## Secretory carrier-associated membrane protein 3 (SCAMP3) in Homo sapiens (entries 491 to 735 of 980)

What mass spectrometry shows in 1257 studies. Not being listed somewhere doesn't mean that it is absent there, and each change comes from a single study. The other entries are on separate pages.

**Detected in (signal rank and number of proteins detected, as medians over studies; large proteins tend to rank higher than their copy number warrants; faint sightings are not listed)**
* intestine  no. 1400 of 2600 (1 study)
* RC-K8 cells  no. 2400 of 7800 (1 study)
* meibomian gland carcinoma cells  no. 1700 of 3800 (1 study)
* cardiac organoids  no. 2000 of 5200 (2 studies, 1600 to 2400)
* low-grade serous ovarian cancer cells  no. 1600 of 3400 (1 study)
* SUIT-2 cells  no. 1300 of 2300 (2 studies)
* ReN-derived astrocytes  no. 1300 of 2300 (1 study)
* neuroblastoma cells  no. 1700 of 3800 (1 study)
* patient-derived glioblastoma cells  no. 1800 of 4100 (1 study)
* BT-549 cells  no. 2100 of 5900 (4 studies, 1100 to 2800)
* DAOY cells  no. 2200 of 5900 (2 studies, 1600 to 2700)
* BT40 cells  no. 1900 of 4600 (1 study)
* cortical organoids  no. 2000 of 4900 (4 studies, 1200 to 2200)
* placenta barrier model  no. 2400 of 7000 (1 study)
* exocrine pancreas parenchyma  no. 1400 of 2500 (1 study)
* limbal epithelial stem cells  no. 1800 of 4100 (1 study)
* CFPAC-1 cells  no. 1300 of 2300 (1 study)
* heart  no. 1800 of 4200 (3 studies, 1500 to 1900)
* A549 cells (Homo sapiens with Influenza B virus)  no. 2100 of 5300 (1 study)
* olfactory neuroepithelial cells  no. 1500 of 2900 (1 study)
* Panc 10.05 cells  no. 2100 of 5500 (1 study)
* HBLAK cells  no. 1400 of 2400 (1 study)
* double-positive cells  no. 2200 of 5800 (1 study)
* metastatic pancreatic ductal adenocarcinoma tumor  no. 2400 of 7000 (1 study)
* SNU-C5 cells (Homo sapiens with Escherichia coli)  no. 2700 of 9100 (1 study)
* SNU-423 cells  no. 2300 of 6600 (1 study)
* triple-negative breast cancer cells  no. 1400 of 2300 (1 study)
* Capan-2 cells  no. 1400 of 2400 (3 studies, 1300 to 1600)
* iPSC-derived microglia  no. 2300 of 6500 (3 studies, 1500 to 3300)
* prefrontal cortex  no. 2600 of 8500 (1 study)
* COR-L24 cells  no. 2600 of 8500 (1 study)
* neurons  no. 2200 of 5800 (1 study)
* LPS141 cells  no. 2300 of 6600 (1 study)
* pancreatic stellate cells  no. 1900 of 4200 (1 study)
* bronchial epithelial cells  no. 1800 of 3700 (3 studies, 1200 to 2200)
* memory T cells  no. 2100 of 5500 (1 study)
* MRC-5 cells  no. 2000 of 4700 (2 studies, 1700 to 2300)
* muscle-tendon tissue  no. 1600 of 3000 (1 study)
* monocyte-derived dendritic cells  no. 1300 of 2100 (1 study)
* peripheral blood AML blasts  no. 2200 of 5500 (1 study)
* head and neck squamous cell carcinoma tumor  no. 2800 of 9200 (1 study)
* brainstem  no. 1800 of 4000 (1 study)
* craniopharyngioma  no. 2100 of 5300 (1 study)
* right ventricle myocardium  no. 1500 of 2600 (1 study)
* CHLA-266 cells  no. 1500 of 2700 (1 study)
* 293T cells (Homo sapiens with Severe acute respiratory syndrome coronavirus 2)  no. 2500 of 7600 (1 study)
* meningioma  no. 1400 of 2100 (1 study)
* KM12C cells  no. 2400 of 6800 (1 study)
* colorectal tumor  no. 2100 of 5100 (4 studies, 510 to 3700)
* oral squamous cell carcinoma  no. 2000 of 4600 (1 study)
* blood  no. 1700 of 3400 (1 study)
* GSC456 glioblastoma stem cells  no. 2500 of 7000 (1 study)
* SW620 cells  no. 2400 of 6700 (4 studies, 2000 to 2900)
* ES-2 cells  no. 2000 of 4800 (1 study)
* tumor-associated macrophages  no. 2000 of 4700 (2 studies, 1500 to 2500)
* rectal cancer  no. 1900 of 4000 (1 study)
* AML blasts  no. 2200 of 5800 (2 studies, 1800 to 2700)
* glomerulus  no. 1300 of 1900 (3 studies, 1200 to 2200)
* BT-474 cells  no. 2500 of 7300 (2 studies, 1800 to 3200)
* kidney  no. 1900 of 4200 (4 studies, 1700 to 2100)
* AGS cells  no. 2200 of 5300 (3 studies, 1800 to 2400)
* frontal cortex  no. 1900 of 3900 (4 studies, 1500 to 3300)
* bone marrow mesenchymal progenitor cells  no. 1800 of 3500 (1 study)
* MRC-5 cells (Homo sapiens with Simian adenovirus Y25 with Severe acute respiratory syndrome coronavirus 2)  no. 2300 of 5900 (1 study)
* neural stem cells  no. 2700 of 8400 (2 studies, 2200 to 3300)
* glomeruli  no. 1300 of 1900 (3 studies, 220 to 2600)
* liver sinusoidal endothelial cells  no. 2500 of 6800 (1 study)
* cerebral cortex  no. 2200 of 5500 (4 studies, 2100 to 2400)
* myoblasts  no. 1700 of 3400 (1 study)
* HSB-2 cells  no. 1700 of 3300 (1 study)
* SNU-C5 cells  no. 2700 of 8000 (1 study)
* KM12SM cells  no. 2500 of 6700 (1 study)
* pancreatic cancer cell lines  no. 1800 of 3500 (1 study)
* dental pulp stem cells  no. 2000 of 4400 (1 study)
* stem cell-derived islets  no. 2100 of 4700 (1 study)
* tumor pericytes  no. 2300 of 5600 (1 study)
* brainstem organoids  no. 1700 of 3000 (1 study)
* HPAF-II cells  no. 1900 of 3800 (2 studies, 1700 to 2100)
* VL-17A cells  no. 2400 of 6100 (1 study)
* MOLT-4 cells  no. 2300 of 5600 (2 studies, 1800 to 2800)
* primary hepatocytes  no. 2300 of 5400 (2 studies, 2200 to 2300)
* cerebral organoids  no. 2600 of 6800 (5 studies, 2000 to 3200)
* N/TERT keratinocytes  no. 2100 of 4700 (1 study)
* skin-derived mast cells  no. 2000 of 4100 (1 study)
* right atrium  no. 2300 of 5200 (2 studies, 2100 to 2400)
* skin mast cells  no. 1700 of 2900 (1 study)
* aortic smooth muscle cells  no. 2300 of 5300 (1 study)
* cardiac fibroblasts  no. 1800 of 3200 (2 studies, 1200 to 2300)
* transplanted colon organoids  no. 2100 of 4700 (1 study)
* SF188 cells  no. 1600 of 2800 (1 study)
* KBM-7 cells  no. 2700 of 7500 (1 study)
* HPDE cells  no. 1600 of 2500 (1 study)
* brain organoids (Homo sapiens with Oropouche virus)  no. 2300 of 5200 (1 study)
* embryonic stem cells  no. 2700 of 7100 (6 studies, 1300 to 4200)
* kidney organoids  no. 2000 of 3800 (2 studies, 1600 to 2300)
* blood neutrophils  no. 2100 of 4200 (2 studies, 1700 to 2400)
* regulatory T cells  no. 1800 of 3100 (1 study)
* high-grade glioma  no. 1900 of 3500 (2 studies, 1100 to 2600)
* honeycomb cyst airway  no. 1900 of 3500 (1 study)
* colorectal adenoma  no. 2300 of 5200 (2 studies, 1700 to 2900)
* endothelial cells  no. 2100 of 4300 (1 study)
* SK-OV-3 cells  no. 2100 of 4400 (4 studies, 2000 to 2900)
* iPSC-derived myoblasts  no. 2400 of 5700 (1 study)
* MO3.13 cells  no. 1800 of 3200 (1 study)
* myocardium  no. 2500 of 6000 (1 study)
* mitral valve  no. 1800 of 3000 (1 study)
* RCC4 cells  no. 2600 of 6300 (1 study)
* BeWo b30 cells  no. 2100 of 4000 (1 study)
* left ventricle  no. 2300 of 5000 (5 studies, 1900 to 3100)
* H9 embryonic stem cells  no. 2200 of 4600 (1 study)
* PeTa cells  no. 2000 of 3700 (1 study)
* anterior lens capsule  no. 2400 of 5500 (1 study)
* ARPE-19 cells  no. 2700 of 6600 (2 studies, 2600 to 2800)
* CHME3 cells  no. 2000 of 3800 (1 study)
* HFF-1 cells (Homo sapiens with Monkeypox virus)  no. 1800 of 3000 (1 study)
* skeletal muscle fibers  no. 1600 of 2400 (1 study)
* MKN cells  no. 1500 of 2200 (1 study)
* chronic lymphocytic leukemia cells  no. 2000 of 3800 (3 studies, 1500 to 2400)
* premotor cortex  no. 2000 of 3700 (1 study)
* kidney tubulointerstitium  no. 2700 of 6800 (1 study)
* conventional CD4+ T cells  no. 1800 of 3000 (1 study)
* cultured cancer cells  no. 3000 of 8300 (1 study)
* NCH82 cells  no. 1700 of 2600 (1 study)
* MKL-1 cells (Homo sapiens with Merkel cell polyomavirus)  no. 2100 of 3900 (1 study)
* medulloblastoma  no. 2900 of 7700 (2 studies, 2700 to 3100)
* podocytes  no. 1700 of 2700 (2 studies, 1600 to 1900)
* foreskin fibroblasts  no. 2300 of 4900 (2 studies, 1600 to 3000)
* right atrial appendage  no. 2100 of 3900 (1 study)
* pluripotent stem cell-derived neurons  no. 2100 of 4100 (1 study)
* kidney tubular epithelial cells  no. 3200 of 9200 (1 study)
* iPSC-derived cardiomyocyte differentiation culture  no. 2200 of 4400 (1 study)
* fibroblasts  no. 2500 of 5700 (6 studies, 1600 to 4900)
* left atrium  no. 2400 of 5300 (1 study)
* TEX cells  no. 2800 of 6800 (1 study)
* HPAC cells  no. 2200 of 4300 (2 studies, 1300 to 3000)
* olfactory bulb  no. 1900 of 3300 (1 study)
* adipose tissue mast cells  no. 1800 of 3000 (1 study)
* BEAS-2B cells  no. 2400 of 5100 (2 studies, 680 to 4200)
* OVCAR-8 cells  no. 2700 of 6300 (2 studies, 1600 to 3800)
* KYSE-270 cells  no. 3100 of 8300 (1 study)
* VCaP cells  no. 2700 of 6300 (2 studies, 2200 to 3200)
* SGBS preadipocytes  no. 1700 of 2600 (1 study)
* pancreatic ductal adenocarcinoma xenograft (Homo sapiens with Mus musculus)  no. 1800 of 2800 (1 study)
* aortic valve  no. 2100 of 3800 (1 study)
* Caco-2 cells (Homo sapiens with Severe acute respiratory syndrome coronavirus 2)  no. 2500 of 5200 (3 studies, 1900 to 2600)
* SU.86.86 cells  no. 3100 of 7900 (1 study)
* CaOV3 cells  no. 2400 of 5000 (1 study)
* esophagus  no. 2300 of 4600 (4 studies, 1200 to 3400)
* colon organoids  no. 2500 of 5400 (2 studies, 2000 to 3000)
* medulloblastoma tumor  no. 3100 of 8300 (1 study)
* pluripotent stem cells  no. 2600 of 5600 (1 study)
* motor cortex  no. 1900 of 3000 (1 study)
* peripheral blood leukocytes  no. 2200 of 4100 (1 study)
* fibroblastic foci  no. 1800 of 2700 (1 study)
* OCI-Ly1 cells  no. 3100 of 7900 (1 study)
* skeletal muscle  no. 2300 of 4400 (2 studies, 2200 to 2400)
* SCC61 cells  no. 2000 of 3300 (1 study)
* low-grade serous ovarian carcinoma cell lines  no. 2600 of 5500 (1 study)
* Caco-2 cells  no. 2600 of 5200 (5 studies, 1900 to 4400)
* LGG275 astrocytoma cells  no. 2600 of 5300 (1 study)
* sonicate fluid  no. 1900 of 2700 (1 study)
* intracellular in epithelial cells (Pseudomonas aeruginosa with Homo sapiens)  no. 2300 of 4200 (1 study)
* pancreatic duct-like organoids  no. 2600 of 5200 (2 studies, 2400 to 2800)
* AsPC-1 cells  no. 2300 of 4000 (3 studies, 1600 to 2400)
* CD3+ T cells  no. 2000 of 3100 (1 study)
* hematopoietic stem cells  no. 2100 of 3500 (1 study)
* skin  no. 2600 of 5000 (4 studies, 1600 to 2700)
* WaGa cells (Homo sapiens with Merkel cell polyomavirus)  no. 2400 of 4200 (1 study)
* JSQ-3 cells  no. 2100 of 3300 (1 study)
* naive T cells  no. 2700 of 5400 (1 study)
* thoracic aorta  no. 3000 of 6800 (1 study)
* cultured breast cell line  no. 3100 of 6900 (1 study)
* subcutaneous adipose tissue  no. 2600 of 4800 (2 studies, 2500 to 2700)
* colon goblet cells  no. 3100 of 6800 (1 study)
* white matter  no. 2700 of 5200 (2 studies, 2300 to 3100)
* thyroid gland  no. 2400 of 4100 (2 studies, 2100 to 2700)
* colon  no. 2500 of 4400 (3 studies, 2100 to 2800)
* nasal epithelium ALI culture  no. 2500 of 4300 (1 study)
* EBC-1 cells  no. 3200 of 7100 (1 study)
* pleura  no. 2800 of 5500 (1 study)
* femoral artery  no. 2300 of 3600 (1 study)
* trophoblast stem cells  no. 2700 of 5200 (2 studies, 2500 to 2900)
* colon cancer cells  no. 3000 of 6100 (1 study)
* interventricular septum  no. 2800 of 5400 (1 study)
* bronchoalveolar lavage fluid  no. 2600 of 4600 (1 study)
* C3A cells  no. 2300 of 3400 (1 study)
* parietal cortex  no. 2400 of 3700 (1 study)
* T2 cells  no. 2700 of 4700 (1 study)
* ileum  no. 2300 of 3500 (1 study)
* cancer cell lines  no. 3300 of 6900 (2 studies, 3200 to 3300)
* nasal epithelium ALI culture (Homo sapiens with Severe acute respiratory syndrome coronavirus 2)  no. 2600 of 4300 (1 study)
* cancer-associated fibroblasts  no. 3300 of 6700 (2 studies)
* neutrophils  no. 2800 of 5000 (1 study)
* occipital cortex  no. 2500 of 3800 (1 study)
* liver  no. 2800 of 4800 (12 studies, middle half 2300 to 3100)
* urinary bladder  no. 2700 of 4600 (1 study)
* OE33 cells  no. 2700 of 4600 (2 studies, 2200 to 3200)
* nasal mucosa  no. 2600 of 4000 (1 study)
* stem cell-derived cardiomyocyte aggregates  no. 2500 of 4000 (1 study)
* dentate gyrus  no. 2800 of 4900 (1 study)
* colon mucosa  no. 2600 of 4200 (3 studies, 170 to 2800)
* testis  no. 3100 of 5700 (1 study)
* enteroids  no. 3200 of 6300 (1 study)
* 2-cell embryo  no. 3200 of 6100 (1 study)
* neural progenitor cells  no. 3500 of 7300 (3 studies, 1900 to 3700)
* HaCaT cells (Homo sapiens with Human alphaherpesvirus 1)  no. 3200 of 5800 (1 study)
* NCI-H1568 cells  no. 3500 of 7200 (1 study)
* HLE-B3 cells  no. 2800 of 4600 (1 study)
* THP-1 macrophages (Homo sapiens with Vaccinia virus)  no. 3600 of 7200 (1 study)
* fibroblasts (Homo sapiens with Human betaherpesvirus 5)  no. 3500 of 6900 (1 study)
* KM12 cells  no. 3100 of 5500 (2 studies, 2700 to 3600)
* embryoid bodies  no. 3600 of 7200 (1 study)
* mammary xenograft tumor (Homo sapiens with Mus musculus)  no. 3800 of 8100 (1 study)
* hepatocytes  no. 3000 of 5100 (1 study)
* LM2 cells  no. 3700 of 7400 (1 study)
* renal proximal tubular epithelial cells (Homo sapiens with BK polyomavirus)  no. 3400 of 6400 (1 study)
* fibroblasts (Homo sapiens with human cytomegalovirus)  no. 3500 of 6600 (1 study)
* organotypic epidermis  no. 3600 of 6700 (1 study)
* SW1990 cells  no. 3700 of 7000 (1 study)
* MEL202 R625G-DEG cells  no. 3900 of 7900 (1 study)
* Burkitt lymphoma tumor  no. 3200 of 4900 (1 study)
* iPSC-derived neuronal cells  no. 4000 of 7600 (1 study)
* HFFF-TERT fibroblasts (Homo sapiens with Vaccinia virus)  no. 3800 of 6900 (2 studies, 3700 to 3800)
* blastocyst  no. 3500 of 5800 (1 study)
* SCaBER cells  no. 3400 of 5400 (1 study)
* iPSC-derived cardiac cells  no. 3800 of 6800 (1 study)
* HFFF-TERT fibroblasts  no. 3800 of 6900 (2 studies, 3700 to 3900)
* renal proximal tubular epithelial cells  no. 3700 of 6400 (1 study)
* cervical squamous cell carcinoma cells  no. 3800 of 6300 (1 study)
* CD4+CCR6- T cells  no. 3400 of 5000 (1 study)
* HFFF-TERT fibroblasts (Homo sapiens with Human betaherpesvirus 5)  no. 4300 of 7800 (1 study)
* HFFF-TERT fibroblasts (Homo sapiens with human cytomegalovirus)  no. 4300 of 7300 (1 study)
* K029A cells  no. 4100 of 6600 (1 study)
* germinal vesicle oocytes  no. 4000 of 6000 (1 study)
* luminal progenitor cells  no. 4000 of 5800 (1 study)
* HFFF2 cells (Homo sapiens with Human betaherpesvirus 5)  no. 4300 of 6800 (1 study)
* HFFF2 cells  no. 4300 of 6700 (1 study)
* choroid plexus organoids  no. 4200 of 6300 (1 study)
* fibroblasts (Homo sapiens with Murine respirovirus)  no. 4800 of 7300 (1 study)

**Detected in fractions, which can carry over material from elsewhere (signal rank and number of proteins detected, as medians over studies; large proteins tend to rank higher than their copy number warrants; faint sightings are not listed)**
* IMR-5 cells, plasma membrane  no. 21 of 4500 (1 study)
* SK-N-AS cells, plasma membrane  no. 59 of 4400 (1 study)
* rhabdomyosarcoma cells, membranes  no. 63 of 4500 (1 study)
* Kelly cells, plasma membrane  no. 59 of 3400 (1 study)
* MRC-5 cells, membranes  no. 54 of 2800 (1 study)
* NBL-S cells, plasma membrane  no. 74 of 4800 (1 study)